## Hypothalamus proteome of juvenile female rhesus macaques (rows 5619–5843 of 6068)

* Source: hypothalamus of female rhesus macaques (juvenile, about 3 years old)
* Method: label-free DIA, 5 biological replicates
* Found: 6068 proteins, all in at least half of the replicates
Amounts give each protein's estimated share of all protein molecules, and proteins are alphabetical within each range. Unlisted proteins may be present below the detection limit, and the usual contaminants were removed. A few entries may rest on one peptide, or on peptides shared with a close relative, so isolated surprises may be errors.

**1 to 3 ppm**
* Immunglobulin light chain variable region (A0A0H4LVA9)
* A0A1D5Q0L6
* Uncharacterized protein (A0A1D5Q0S3)
* A0A1D5Q1G1
* A0A1D5Q4U7
* A0A1D5Q686
* A0A1D5QA61
* A0A1D5QBI7
* A0A1D5QBR8
* A0A1D5QCX3
* A0A1D5QEJ4
* A0A1D5QGS0
* A0A1D5QIE0
* A0A1D5QIF1
* A0A1D5QLZ6
* A0A1D5QMD0
* A0A1D5QP03
* A0A1D5QUU7
* A0A1D5QVJ5
* A0A1D5QWF5
* A0A1D5R057
* A0A1D5R074
* A0A1D5R169
* A0A1D5R216
* A0A1D5R240
* A0A1D5R416
* A0A1D5R561
* A0A1D5R6A0
* A0A1D5RG09
* A0A1D5RGK5
* A0A1D5RGR6
* A0A1D5RJ86
* ATP binding cassette subfamily D member 1 (ABCD1) [F7ENC7]
* N6-Methyl-AMP deaminase (ADAL) [A0A1D5R8D4]
* Disintegrin and metalloproteinase domain-containing protein 17 (ADAM17) [A0A1D5Q458]
* Adhesion G protein-coupled receptor A1 (ADGRA1) [F6VV76]
* Adhesion G protein-coupled receptor B2 (ADGRB2) [F7FAA5]
* Afamin (AFM) [F7HAH7]
* Anaphase-promoting complex subunit 4 (ANAPC4) [F7EU41]
* Ankyrin repeat domain-containing protein 13A (ANKRD13A) [G7N5G0]
* Ankyrin repeat domain 34B (ANKRD34B) [F6QSM6]
* Anoctamin (ANO6) [F7GVV8]
* AP-5 complex subunit beta-1 (AP5B1) [A0A1D5QH69]
* Apolipoprotein A-IV (APOA4) [F7FQN6]
* Rho guanine nucleotide exchange factor 1 (ARHGEF1) [A0A1D5Q866]
* Rho guanine nucleotide exchange factor 18 isoform b (ARHGEF18) [H9F3R2]
* Rho guanine nucleotide exchange factor 40 (ARHGEF40) [A0A1D5QAI1]
* Autophagy related 2A (ATG2A) [F6XYK2]
* Protein bicaudal D homolog 2 isoform 1 (BICD2) [H9FRX7]
* Uncharacterized protein (BORCS6) [F6U3R2]
* trans-L-3-hydroxyproline dehydratase (C14orf149) [H9F5H4]
* Capping protein, Arp2/3 and myosin-I linker protein 3 (CARMIL3) [F7E9C7]
* PAT complex subunit CCDC47 (CCDC47) [F7AHG4]
* Anaphase-promoting complex subunit CDC26 (CDC26) [F6VD10]
* Cell division cycle protein 27 homolog (CDC27) [F6Y783]
* CDKN2A interacting protein (CDKN2AIP) [F6V1G3]
* Calcium and integrin-binding protein 1 (CIB1) [G7MVY1]
* Chloride channel protein 2 (CLCN2) [F6QD86]
* CLN6 transmembrane ER protein (CLN6) [H9YYU2]
* C-Maf-inducing protein (CMIP) [A0A1D5Q1D7]
* CCR4-NOT transcription complex subunit 3 (CNOT3) [F6Y3K8]
* Ubiquinone biosynthesis protein (COQ9) [H9F383]
* Chondroitin sulfate proteoglycan 4 (CSPG4) [F7GL19]
* Centriolar satellite-associated tubulin polyglutamylase complex regulator 1 (CSTPP1) [F6SZL4]
* Peroxisomal 2,4-dienoyl-CoA reductase [(3E)-enoyl-CoA-producing] (DECR2) [F6WJI8]
* GTP-binding protein Di-Ras3 (DIRAS3) [H9G1K6]
* DnaJ homolog subfamily C member 2 (DNAJC2) [G7MM22]
* Dedicator of cytokinesis 2 (DOCK2) [F7HH92]
* DOP1 leucine zipper like protein A (DOP1A) [F7FDZ7]
* Dihydropyrimidine dehydrogenase [NADP(+)] (DPYD) [A0A1D5QCM1]
* Dymeclin (DYM) [F7CL08]
* Spectrin alpha chain, erythrocytic 1 (EGK_01461) [G7ME35]
* eEF1A lysine and N-terminal methyltransferase (EGK_01969) [G7MFC2]
* Aspartate beta-hydroxylase domain-containing protein 2 (EGK_02890) [G7N3H0]
* LIM zinc-binding domain-containing protein (EGK_03638) [G7N6Y9]
* Collagen alpha-3(VI) chain (EGK_04932) [G7N991]
* 3CxxC-type domain-containing protein (EGK_05006) [G7N9F2]
* SID1 transmembrane family member 2 (EGK_06931) [G7NCA1]
* Protein EHM2 (EGK_07447) [G7NEK0]
* Cell division protein kinase 9 (EGK_07855) [G7NEN5]
* TOM1-like protein 1 (EGK_08545) [G7NHP0]
* Galectin-3-binding protein (EGK_09048) [G7NH09]
* Ankyrin repeat and SAM domain-containing protein 1A (EGK_14810) [G7MRS4]
* Ras-specific guanine nucleotide-releasing factor 2 (EGK_16644) [G7MV64]
* Protein scribble homolog (EGK_19345) [G7N097]
* Ketohexokinase (EMILIN1) [F7GPR7]
* EMAP like 6 (EML6) [F6UZU8]
* F6QE28
* F6TVW3
* F6VVF5
* F6WW12
* F6Z4W6
* F7AA05
* F7AL21
* F7BNM4
* F7ERK5
* F7H529
* F-box/LRR-repeat protein 8 (FBXL8) [F6WWI3]
* F-box and WD repeat domain containing 11 (FBXW11) [A0A1D5QPH5]
* FHF complex subunit HOOK-interacting protein 1B (FHIP1B) [A0A1D5QI05]
* Four and a half LIM domains 2 (FHL2) [F6U4Q6]
* Fibromodulin (FMOD) [F7FA56]
* FERM domain-containing protein 5 (FRMD5) [F7G8Q1]
* Frizzled class receptor 7 (FZD7) [A0A1D5Q0F6]
* G7MP87
* G7NJH9
* Guanylate binding protein family member 6 (GBP6) [F6TR70]
* Gap junction protein (GJB1) [G7NRV4]
* Gap junction protein (GJB6) [G7NJQ6]
* Alpha-galactosidase (GLA) [F7BGG3]
* Glycine receptor alpha 2 (GLRA2) [F7E7T3]
* Golgi transport 1B (GOLT1B) [A0A1D5R1M2]
* Glutathione peroxidase (GPX3) [A0A1D5QUU6]
* Glutathione S-transferase (GSTA3) [F7H2T0]
* Transcription initiation factor IIA subunit 2 (GTF2A2) [A0A1D5QF26]
* Transcription initiation factor IIF subunit alpha (GTF2F1) [A0A1D5R7P4]
* 5-taurinomethyluridine-[tRNA] synthase subunit GTPB3, mitochondrial (GTPBP3) [A0A1D5QT20]
* 2-hydroxyacyl-CoA lyase 1 (HACL1) [A0A1D5R682]
* Interferon-induced protein 44-like (IFI44L) [F7G1H1]
* Cation-independent mannose-6-phosphate receptor (IGF2R) [F6RDI1]
* Insulin-like growth factor-binding protein 4 (IGFBP4) [F7HF07]
* Insulin-like growth factor-binding protein 7 (IGFBP7) [F6QI33]
* Inhibitor of nuclear factor kappa B kinase subunit beta (IKBKB) [F6SHB2]
* Phosphatidylinositol polyphosphate 5-phosphatase type IV (INPP5E) [F6Y5X8]
* Interferon regulatory factor 2 binding protein 2 (IRF2BP2) [H9Z8K7]
* Integrin alpha-1 (ITGA1) [F7GLS1]
* Integrin alpha-2 (ITGA2) [F6W6R0]
* Inter-alpha-trypsin inhibitor heavy chain H1 (ITIH1) [A0A1D5Q6N1]
* Inter-alpha-trypsin inhibitor heavy chain 2 (ITIH2) [F7A9T8]
* G protein-activated inward rectifier potassium channel 1 (KCNJ3) [F7ERG6]
* KIAA0319 like (KIAA0319L) [F7G1C0]
* Kelch-like protein 11 (KLHL11) [F6UMJ7]
* La ribonucleoprotein 4B (LARP4B) [A0A1D5QYJ6]
* PZP alpha-2-macroglobulin like (LOC100430319) [A0A1D5QF45]
* Ig-like domain-containing protein (LOC714190) [A0A1D5RK88]
* Unconventional myosin-IXb (LOC719690) [A0A1D5QII8]
* Low-density lipoprotein receptor-related protein 1B (LRP1B) [F6YL51]
* Leucine-rich repeat-containing protein 14 (LRRC14) [F6TDK7]
* Leucine rich repeat neuronal 1 (LRRN1) [F6R6D9]
* Leucine rich repeat transmembrane neuronal 1 (LRRTM1) [F7A9X3]
* MAD2L1 binding protein (MAD2L1BP) [A0A1D5RHS7]
* Multiple epidermal growth factor-like domains protein 9 (MEGF9) [F7C0W7]
* Major facilitator superfamily domain-containing protein 10 (MFSD10) [A0A1D5R6E4]
* MICAL-like protein 1 (MICALL1) [A0A1D5RBN8]
* Mitoguardin 2 (MIGA2) [F7HSG8]
* Vacuolar fusion protein MON1 homolog (MON1A) [A0A1D5QTN8]
* Mitochondrial inner membrane protein Mpv17 (MPV17) [F6XUI6]
* Large ribosomal subunit protein bL33m (MRPL33) [F7FM50]
* Small ribosomal subunit protein bS18m (MRPS18C) [G8F181]
* 28S ribosomal protein S21, mitochondrial (MRPS21) [G7MDH3]
* Small ribosomal subunit protein bS6m (MRPS6) [H9FYL5]
* Peptide chain release factor 1-like, mitochondrial (MTRF1L) [F6QJX5]
* Myoferlin (MYOF) [F7EFN9]
* Glutamine-dependent NAD(+) synthetase (NADSYN1) [F7B8T2]
* Nicotinate phosphoribosyltransferase (NAPRT) [F7GRT0]
* Nuclear factor 1 (NFIA) [F6SYH5]
* Sodium/potassium-transporting ATPase subunit beta-1-interacting protein (NKAIN3) [F7E4Y2]
* NF-kappa-B inhibitor-interacting Ras-like protein 2 (NKIRAS2) [F7BYD9]
* Netrin-G2 (NTNG2) [F6X035]
* Endoplasmic reticulum lectin (OS9) [A0A1D5R2E5]
* InaD-like protein (PATJ) [A0A1D5QRJ6]
* Proline, glutamate and leucine rich protein 1 (PELP1) [F6QPZ9]
* Peroxisomal biosis factor 26 (PEX26) [F6SA75]
* Phosphatase and actin regulator (PHACTR3) [F7GM42]
* PHD finger protein 14 (PHF14) [F6WS16]
* Pyruvate kinase (PKLR) [F7FI39]
* Phospholipase A2 (PLA2G4B) [F7HAF3]
* Pleiotropic regulator 1 (PLRG1) [F6UZN9]
* Plexin-A2 (PLXNA2) [F6RXZ3]
* Pre-mRNA-splicing factor 38B (PRPF38B) [F6QPW1]
* Periaxin (PRX) [F6XQH6]
* N-acetyltaurine hydrolase (PTER) [A0A1D5QTI2]
* protein-tyrosine-phosphatase (PTPN18) [F6ZZ47]
* Queuine tRNA-ribosyltransferase accessory subunit 2 (QTRT2) [A0A1D5QKF6]
* RNA-binding Raly-like protein isoform 1 (RALYL) [H9EMQ8]
* Ras association domain-containing protein 5 (RASSF5) [F7HC94]
* RANBP2-type and C3HC4-type zinc finger containing 1 (RBCK1) [F7CKH7]
* RNA-binding protein 26 (RBM26) [A0A1D5QV86]
* ATP-dependent DNA helicase (RECQL) [F7G353]
* Regulator of G-protein signaling 12 (RGS12) [A0A1D5QJ26]
* E3 ubiquitin-protein ligase (RNF146) [F6SP59]
* E3 ubiquitin protein ligase (RNF40) [F7HL35]
* Roundabout guidance receptor 2 (ROBO2) [F7F5B4]
* G protein subunit beta 1 like (RTL10) [G7N393]
* SET binding factor 2 (SBF2) [F7HJS9]
* Protein SDA1 (SDAD1) [A0A1D5QRN9]
* SDF2L1 (SDF2L1) [B9VV08]
* Protein sidekick-2 (SDK2) [H9FIE3]
* Sphingosine-1-phosphate phosphatase 1 (SGPP1) [F7HI51]
* Signal induced proliferation associated 1 like 3 (SIPA1L3) [F7E7D0]
* Solute carrier family 16 member 3 (SLC16A3) [F6R637]
* Zinc transporter ZIP11 (SLC39A11) [F7AKR0]
* Survival of motor neuron-related-splicing factor 30 (SMNDC1) [F7CVM3]
* Sorting nexin-19 (SNX19) [F7FGB8]
* Sperm acrosome associated 9 (SPACA9) [A0A1D5RET8]
* Sperm antigen with calponin homology and coiled-coil domains 1 (SPECC1) [F6YFR0]
* sphingosine kinase (SPHK2) [F6XJ54]
* Testican-1 (SPOCK1) [A0A1D5RJV6]
* Signal transducer and activator of transcription (STAT2) [F6R1P6]
* Serine/threonine-protein kinase 11-interacting protein (STK11IP) [A0A1D5QWS1]
* TATA-box binding protein associated factor 9b (TAF9B) [F6SFX7]
* Tapasin (TAPBP) [F6TWA1]
* TBC1 domain family member 1 (TBC1D1) [A0A1D5Q1Q0]
* Treacle ribosome biosis factor 1 (TCOF1) [A0A1D5QVN6]
* Teneurin-2 (TENM2) [A0A1D5Q664]
* Transforming growth factor beta-1-induced transcript 1 protein (TGFB1I1) [A0A1D5QK16]
* tRNA (guanine(6)-N(2))-methyltransferase THUMP3 (THUMPD3) [H9FSL6]
* Transmembrane protein 132E (TMEM132E) [F7HTF9]
* Mitochondrial import receptor subunit TOM34 (TOMM34) [F7AIG5]
* TNF receptor-associated factor (TRAF2) [F7C057]
* E3 ubiquitin-protein ligase TRIM47 (TRIM47) [F7HF49]
* TRIO and F-actin binding protein (TRIOBP) [A0A1D5Q6M8]
* Hamartin isoform 1 (TSC1) [H9FZ70]
* Pre-rRNA-processing protein TSR2 homolog (TSR2) [A0A1D5QL36]
* Tetratricopeptide repeat domain 39C (TTC39C) [A0A1D5R7K8]
* Tyrosine-protein kinase receptor TYRO3 (TYRO3) [F6T717]
* Ubiquitin-protein ligase E3B (UBE3B) [F7CV49]
* Proto-oncogene vav (VAV3) [F7H0I2]
* Very low-density lipoprotein receptor (VLDLR) [F6WNM1]
* E3 ubiquitin-protein ligase XIAP (XIAP) [H9FTU3]
* Exportin-5 (XPO5) [F6WAH0]
* Protein YIPF (YIPF1) [F7CNA0]
* Protein YIPF (YIPF4) [F7GMV2]
* YY1 transcription factor (YY1) [A0A1D5R1Y3]
* Palmitoyltransferase (ZDHHC21) [G7NFZ6]